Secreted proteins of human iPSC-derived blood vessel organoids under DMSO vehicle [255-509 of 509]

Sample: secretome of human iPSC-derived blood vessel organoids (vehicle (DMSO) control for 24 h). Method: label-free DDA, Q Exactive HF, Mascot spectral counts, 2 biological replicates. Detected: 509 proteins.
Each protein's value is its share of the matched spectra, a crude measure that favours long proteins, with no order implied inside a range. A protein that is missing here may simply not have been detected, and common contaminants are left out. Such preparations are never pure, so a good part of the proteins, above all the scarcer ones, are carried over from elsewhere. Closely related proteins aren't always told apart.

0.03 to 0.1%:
symbol	protein name	known location
AKAP12	A-kinase anchor protein 12	cytoplasm and cell cortex
AKR1A1	Aldo-keto reductase family 1 member A1	cytoplasm and cytosol
ANGPTL4	Angiopoietin-related protein 4	secreted and extracellular space
ANP32B	Acidic leucine-rich nuclear phosphoprotein 32 family member B	nucleus and cytoplasm
ANXA5	Annexin A5	
AP2A1	AP-2 complex subunit alpha-1	cell membrane and membrane
APOD	Apolipoprotein D	secreted
APOE	Apolipoprotein E	secreted and extracellular space
ARCN1	Coatomer subunit delta	cytoplasm and Golgi
ARHGDIB	Rho GDP-dissociation inhibitor 2	cytoplasm and cytosol
ARPC2	Actin-related protein 2/3 complex subunit 2	cytoplasm and cytoskeleton
ARPC5	Actin-related protein 2/3 complex subunit 5	cytoplasm and cytoskeleton
B4GALT1	Beta-1,4-galactosyltransferase 1	Golgi and cell membrane
B4GAT1	Beta-1,4-glucuronyltransferase 1	Golgi
CANX	Calnexin	endoplasmic reticulum and mitochondrion
CAPZA1/CAPZA2	F-actin-capping protein subunit alpha-1	cytoplasm and cytoskeleton
CBX3	Chromobox protein homolog 3	nucleus
CCT2	T-complex protein 1 subunit beta	cytoplasm
CCT3	T-complex protein 1 subunit gamma	cytoplasm
CCT8	T-complex protein 1 subunit theta	cytoplasm and cytoskeleton
CD93	Complement component C1q receptor	cell membrane
CDH13	Cadherin-13	cell membrane and cytoplasm
CMPK1	UMP-CMP kinase	nucleus and cytoplasm
CNDP2	Cytosolic non-specific dipeptidase	cytoplasm
CNN1	Calponin-1	
COL14A1	Collagen alpha-1(XIV) chain	secreted and extracellular space
CORO1A	Coronin-1A	cytoplasm and cytoskeleton
CRTAC1	Cartilage acidic protein 1	secreted and extracellular space
CSF1	Macrophage colony-stimulating factor 1	cell membrane and secreted
CSTB	Cystatin-B	cytoplasm and nucleus
DBI	Acyl-CoA-binding protein	endoplasmic reticulum and Golgi
DDAH2	Putative hydrolase DDAH2	cytoplasm and mitochondrion
DDX39B	Spliceosome RNA helicase DDX39B	nucleus and cytoplasm
DPYSL3	Dihydropyrimidinase-related protein 3	cytoplasm and cell projection
DSG2	Desmoglein-2	cell membrane and cell junction
EEF1B2	Elongation factor 1-beta	
EFEMP2	EGF-containing fibulin-like extracellular matrix protein 2	secreted and extracellular space
EFNB2	Ephrin-B2	cell membrane and cell junction
EGFLAM	Pikachurin	secreted and extracellular space
ENOPH1	Enolase-phosphatase E1	cytoplasm and nucleus
ESAM	Endothelial cell-selective adhesion molecule	cell junction and adherens junction
ESM1	Endothelial cell-specific molecule 1	secreted
EXT1	Exostosin-1	Golgi and endoplasmic reticulum
FABP5	Fatty acid-binding protein 5	cytoplasm and nucleus
FASN	Fatty acid synthase	cytoplasm and melanosome
FHL1	Four and a half LIM domains protein 1	cytoplasm and nucleus
FKBP10	Peptidyl-prolyl cis-trans isomerase FKBP10	endoplasmic reticulum
FKBP3	Peptidyl-prolyl cis-trans isomerase FKBP3	nucleus
FKBP4	Peptidyl-prolyl cis-trans isomerase FKBP4	cytoplasm and cytosol
FUS	RNA-binding protein FUS	nucleus
GALNT2	Polypeptide N-acetylgalactosaminyltransferase 2	Golgi and secreted
GLO1	Lactoylglutathione lyase	
GLOD4	Glyoxalase domain-containing protein 4	mitochondrion
GLRX3	Glutaredoxin-3	cytoplasm and cytosol
GNS	N-acetylglucosamine-6-sulfatase	lysosome
GOLM1	Golgi membrane protein 1	Golgi
GPC6	Glypican-6	cell membrane and secreted
GRN	Progranulin	secreted and lysosome
GSTO1	Glutathione S-transferase omega-1	cytoplasm and cytosol
H1-3/H1-2	Histone H1.3	nucleus and chromosome
H1-5	Histone H1.5	nucleus and chromosome
HDGF	Hepatoma-derived growth factor	nucleus and cytoplasm
HMCN1	Hemicentin-1	secreted and extracellular space
HMGA1	High mobility group protein HMG-I/HMG-Y	nucleus and chromosome
HMGB1	High mobility group protein B1	nucleus and chromosome
HMGB1P1/HMGB1	High mobility group protein B1-like 1	nucleus and chromosome
HNRNPA3	Heterogeneous nuclear ribonucleoprotein A3	nucleus
HNRNPAB	Heterogeneous nuclear ribonucleoprotein A/B	nucleus and cytoplasm
HNRNPC	Heterogeneous nuclear ribonucleoproteins C1/C2	nucleus
HNRNPH1/HNRNPH2	Heterogeneous nuclear ribonucleoprotein H	nucleus and nucleoplasm
HNRNPU	Heterogeneous nuclear ribonucleoprotein U	nucleus and chromosome
HSPA4	Heat shock 70 kDa protein 4	cytoplasm
HSPD1	60 kDa heat shock protein, mitochondrial	mitochondrion
IGF2	Insulin-like growth factor 2	secreted
ILF2	Interleukin enhancer-binding factor 2	nucleus and nucleolus
ISLR	Immunoglobulin superfamily containing leucine-rich repeat protein	secreted
ITGB1	Integrin beta-1	cell membrane and cell projection
KHDRBS1	KH domain-containing, RNA-binding, signal transduction-associated protein 1	nucleus and cytoplasm
KHSRP	Far upstream element-binding protein 2	nucleus and cytoplasm
KPNB1	Importin subunit beta-1	cytoplasm and nucleus
LAMB2	Laminin subunit beta-2	secreted and extracellular space
LAMP2	Lysosome-associated membrane glycoprotein 2	lysosome and endosome membrane
LGALS1	Galectin-1	secreted and extracellular space
LMAN2	Vesicular integral-membrane protein VIP36	endoplasmic reticulum and Golgi
LMNB2	Lamin-B2	nucleus
LOXL1	Lysyl oxidase homolog 1	secreted and extracellular space
LTA4H	Leukotriene A-4 hydrolase	cytoplasm
MACROH2A1	Core histone macro-H2A.1	nucleus and chromosome
MANF	Mesencephalic astrocyte-derived neurotrophic factor	secreted and endoplasmic reticulum
MARCKSL1	MARCKS-related protein	cytoplasm and cytoskeleton
MATN2	Matrilin-2	secreted
MFAP2	Microfibrillar-associated protein 2	secreted and extracellular space
MIF	Macrophage migration inhibitory factor	secreted and cytoplasm
MMP14	Matrix metalloproteinase-14	cell membrane and melanosome
MMRN2	Multimerin-2	secreted and extracellular space
MRC2	C-type mannose receptor 2	membrane
MXRA5	Matrix-remodeling-associated protein 5	secreted
MXRA8	Matrix remodeling-associated protein 8	cell membrane and cell junction
NACA	Nascent polypeptide-associated complex subunit alpha, muscle-specific form	cytoplasm and nucleus
NAP1L1	Nucleosome assembly protein 1-like 1	nucleus and melanosome
NME1	Nucleoside diphosphate kinase A	cytoplasm and nucleus
NPC2	NPC intracellular cholesterol transporter 2	secreted and endoplasmic reticulum
NRP2	Neuropilin-2	membrane and secreted
NUCB2	Nucleobindin-2	Golgi and membrane
NUCKS1	Nuclear ubiquitous casein and cyclin-dependent kinase substrate 1	nucleus and chromosome
OLFML2B	Olfactomedin-like protein 2B	secreted
ORM2	Alpha-1-acid glycoprotein 2	secreted
PAM	Peptidyl-glycine alpha-amidating monooxygenase	cytoplasmic vesicle and secretory vesicle membrane
PAPPA	Pappalysin-1	secreted
PARVA	Alpha-parvin	cell junction and focal adhesion
PCDH1	Protocadherin-1	cell junction and cell membrane
PCDH10	Protocadherin-10	cell membrane
PCDH12	Protocadherin-12	cell membrane and cell junction
PDLIM1	PDZ and LIM domain protein 1	cytoplasm and cytoskeleton
PDLIM3	PDZ and LIM domain protein 3	cytoplasm and myofibril
PDLIM7	PDZ and LIM domain protein 7	cytoplasm and cytoskeleton
PEA15	Astrocytic phosphoprotein PEA-15	cytoplasm
PHGDH	D-3-phosphoglycerate dehydrogenase	
PLD3	5'-3' exonuclease PLD3	endoplasmic reticulum and lysosome
PLOD3	Multifunctional procollagen lysine hydroxylase and glycosyltransferase LH3	rough endoplasmic reticulum and endoplasmic reticulum
PPP2R1A	Serine/threonine-protein phosphatase 2A 65 kDa regulatory subunit A alpha isoform	cytoplasm and nucleus
PRDX2	Peroxiredoxin-2	cytoplasm
PRDX5	Peroxiredoxin-5, mitochondrial	mitochondrion and cytoplasm
PRKCSH	Glucosidase 2 subunit beta	endoplasmic reticulum
PROCR	Endothelial protein C receptor	membrane
PSMA1	Proteasome subunit alpha type-1	cytoplasm and nucleus
PSMA3	Proteasome subunit alpha type-3	cytoplasm and nucleus
PSMA7	Proteasome subunit alpha type-7	cytoplasm and nucleus
PSMB1	Proteasome subunit beta type-1	cytoplasm and nucleus
PSMB4	Proteasome subunit beta type-4	cytoplasm and nucleus
PTBP1	Polypyrimidine tract-binding protein 1	nucleus
PTK7	Inactive tyrosine-protein kinase 7	membrane and cell junction
QPCT	Glutaminyl-peptide cyclotransferase	secreted
QPRT	Nicotinate-nucleotide pyrophosphorylase [carboxylating]	
RAB6B	Ras-related protein Rab-6B	Golgi and endoplasmic reticulum
RAD23B	UV excision repair protein RAD23 homolog B	nucleus and cytoplasm
RBMX	RNA-binding motif protein, X chromosome	nucleus
RNASE1	Ribonuclease pancreatic	secreted
RNH1	Ribonuclease inhibitor	cytoplasm and nucleus
RPL5	Large ribosomal subunit protein uL18	cytoplasm and nucleus
RPL6	Large ribosomal subunit protein eL6	cytoplasm and cytosol
RPLP2	Large ribosomal subunit protein P2	
RPS2	Small ribosomal subunit protein uS5	cytoplasm and nucleus
RPSA	Small ribosomal subunit protein uS2	cell membrane and cytoplasm
SARS1	Serine--tRNA ligase, cytoplasmic	cytoplasm and nucleus
SEC22B	Vesicle-trafficking protein SEC22b	endoplasmic reticulum and Golgi
SEPHS1	Selenide, water dikinase 1	cell membrane and nucleus
SEPTIN11	Septin-11	cytoplasm and cytoskeleton
SERPINE1	Plasminogen activator inhibitor 1	secreted
SERPINE2	Glia-derived nexin	secreted and extracellular space
SERPINF1	Pigment epithelium-derived factor	secreted and melanosome
SLIT3	Slit homolog 3 protein	secreted
SNRPD3	Small nuclear ribonucleoprotein Sm D3	cytoplasm and cytosol
SOD1	Superoxide dismutase [Cu-Zn]	cytoplasm and nucleus
SPOCK1	Testican-1	secreted and extracellular space
STC1	Stanniocalcin-1	secreted
STC2	Stanniocalcin-2	secreted
STIP1	Stress-induced-phosphoprotein 1	cytoplasm and nucleus
SUB1	Activated RNA polymerase II transcriptional coactivator p15	nucleus
TBCA	Tubulin-specific chaperone A	cytoplasm and cytoskeleton
TFPI2	Tissue factor pathway inhibitor 2	secreted
TGFB1	Transforming growth factor beta-1 proprotein	secreted and extracellular space
THBS2	Thrombospondin-2	
THBS4	Thrombospondin-4	endoplasmic reticulum and sarcoplasmic reticulum
TIE1	Tyrosine-protein kinase receptor Tie-1	cell membrane
TWF2	Twinfilin-2	cytoplasm and cytoskeleton
TXNDC17	Thioredoxin domain-containing protein 17	cytoplasm
TXNDC5	Thioredoxin domain-containing protein 5	endoplasmic reticulum
TXNL1	Thioredoxin-like protein 1	cytoplasm and nucleus
UGP2	UTP--glucose-1-phosphate uridylyltransferase	cytoplasm
VASP	Vasodilator-stimulated phosphoprotein	cytoplasm and cytoskeleton
VAT1	Synaptic vesicle membrane protein VAT-1 homolog	cytoplasm and mitochondrion
XPNPEP1	Xaa-Pro aminopeptidase 1	cytoplasm and cytosol
XRCC5	X-ray repair cross-complementing protein 5	nucleus and nucleolus
YWHAH	14-3-3 protein eta	cytoplasm

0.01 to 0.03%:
gene	description	known location
ADAM9	Disintegrin and metalloproteinase domain-containing protein 9	cell membrane and secreted
AK1	Adenylate kinase isoenzyme 1	cytoplasm
ANGPTL2	Angiopoietin-related protein 2	secreted
ARPC1A	Actin-related protein 2/3 complex subunit 1A	cytoplasm and cytoskeleton
ATRN	Attractin	cell membrane and secreted
BCAT1	Branched-chain-amino-acid aminotransferase, cytosolic	cytoplasm
C1QBP	Complement component 1 Q subcomponent-binding protein, mitochondrial	mitochondrion and nucleus
CAPN1	Calpain-1 catalytic subunit	cytoplasm and cell membrane
CAST	Calpastatin	
CBX1	Chromobox protein homolog 1	nucleus
CKAP4	Cytoskeleton-associated protein 4	endoplasmic reticulum and cell membrane
CLEC14A	C-type lectin domain family 14 member A	membrane
COLEC12	Collectin-12	membrane
COPB2	Coatomer subunit beta'	cytoplasm and cytosol
CORO1B	Coronin-1B	cytoplasm and cytoskeleton
DCN	Decorin	secreted and extracellular space
DCTN2	Dynactin subunit 2	cytoplasm and cytoskeleton
DKK1	Dickkopf-related protein 1	secreted
DPP3	Dipeptidyl peptidase 3	cytoplasm and cytosol
DYNC1LI2	Cytoplasmic dynein 1 light intermediate chain 2	cytoplasm and cytoskeleton
EHD2	EH domain-containing protein 2	cell membrane and membrane
FBLN2	Fibulin-2	secreted and extracellular space
FUBP1	Far upstream element-binding protein 1	nucleus
GLA	Alpha-galactosidase A	lysosome
HEXB	Beta-hexosaminidase subunit beta	lysosome and cytoplasmic vesicle
HLA-C	HLA class I histocompatibility antigen, C alpha chain	cell membrane and endoplasmic reticulum
HMGN1	Non-histone chromosomal protein HMG-14	nucleus and cytoplasm
HNRNPL	Heterogeneous nuclear ribonucleoprotein L	nucleus and nucleoplasm
LGMN	Legumain	lysosome
LOX	Protein-lysine 6-oxidase	secreted and extracellular space
LPP	Lipoma-preferred partner	nucleus and cytoplasm
LTBP2	Latent-transforming growth factor beta-binding protein 2	secreted and extracellular space
LTBP3	Latent-transforming growth factor beta-binding protein 3	secreted and extracellular space
MASP1	Mannan-binding lectin serine protease 1	secreted
NGFR	Tumor necrosis factor receptor superfamily member 16	cell membrane and cytoplasm
NONO	Non-POU domain-containing octamer-binding protein	nucleus and nucleolus
OLFML2A	Olfactomedin-like protein 2A	secreted
PA2G4	Proliferation-associated protein 2G4	cytoplasm and nucleus
PAFAH1B1	Platelet-activating factor acetylhydrolase IB subunit beta	cytoplasm and cytoskeleton
PGLS	6-phosphogluconolactonase	cytoplasm
PGM2	Phosphopentomutase	cytoplasm and cytosol
PLBD2	Putative phospholipase B-like 2	lysosome
PLIN3	Perilipin-3	lipid droplet and endosome membrane
PPA1	Inorganic pyrophosphatase	cytoplasm
PPM1L	Protein phosphatase 1L	membrane
PSMB3	Proteasome subunit beta type-3	cytoplasm and nucleus
PTMA	Prothymosin alpha	nucleus
PTPRG	Receptor-type tyrosine-protein phosphatase gamma	membrane
RAB11A	Ras-related protein Rab-11A	cell membrane and endosome membrane
RAB7A	Ras-related protein Rab-7a	cytoplasmic vesicle and phagosome membrane
RARS1	Arginine--tRNA ligase, cytoplasmic	cytoplasm and cytosol
RPL10	Large ribosomal subunit protein uL16	cytoplasm
RPL13	Large ribosomal subunit protein eL13	cytoplasm
RPL18	Large ribosomal subunit protein eL18	cytoplasm and cytosol
RPL27A	Large ribosomal subunit protein uL15	cytoplasm
RPS6	Small ribosomal subunit protein eS6	cytoplasm and nucleus
SCRN1	Secernin-1	cytoplasm
SEMA7A	Semaphorin-7A	cell membrane
SEPTIN2	Septin-2	cytoplasm and cytoskeleton
SEPTIN9	Septin-9	cytoplasm and cytoskeleton
SERBP1	SERPINE1 mRNA-binding protein 1	cytoplasm and nucleus
SNRNP200	U5 small nuclear ribonucleoprotein 200 kDa helicase	nucleus
SRM	Spermidine synthase	
SRPX	Sushi repeat-containing protein SRPX	cell surface
STRAP	Serine-threonine kinase receptor-associated protein	cytoplasm and nucleus
TGFB2	Transforming growth factor beta-2 proprotein	secreted and extracellular space
THY1	Thy-1 membrane glycoprotein	cell membrane
TMPO	Lamina-associated polypeptide 2, isoform alpha	nucleus and chromosome
TPM2	Tropomyosin beta chain	cytoplasm and cytoskeleton
TRIL	TLR4 interactor with leucine rich repeats	membrane
TRIM28	Transcription intermediary factor 1-beta	nucleus
TXNRD1	Thioredoxin reductase 1, cytoplasmic	cytoplasm
UBE2I	SUMO-conjugating enzyme UBC9	nucleus and cytoplasm
UBFD1	Ubiquitin domain-containing protein UBFD1	
UFM1	Ubiquitin-fold modifier 1	nucleus and cytoplasm
USO1	General vesicular transport factor p115	cytoplasm and cytosol
VASN	Vasorin	membrane and secreted
WARS1	Tryptophan--tRNA ligase, cytoplasmic	cytoplasm
XRCC6	X-ray repair cross-complementing protein 6	nucleus and chromosome
XYLT1	Xylosyltransferase 1	Golgi and secreted